Mus musculus Semg1 (Semenogelin 1)

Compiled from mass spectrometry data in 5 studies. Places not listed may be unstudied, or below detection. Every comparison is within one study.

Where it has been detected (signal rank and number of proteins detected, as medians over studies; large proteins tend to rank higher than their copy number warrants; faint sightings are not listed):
- gonadal adipose tissue; #3700 of 6400 (1 study)
- adipose tissue; #4000 of 6500 (1 study)
- stomach; #5100 of 7700 (1 study)
- brain; #6400 of 9900 (1 study)

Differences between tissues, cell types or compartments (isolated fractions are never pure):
- Mus musculus nuclear extract | kidney vs liver, ZT7 | quantified only in Kidney ZT7 (n=3)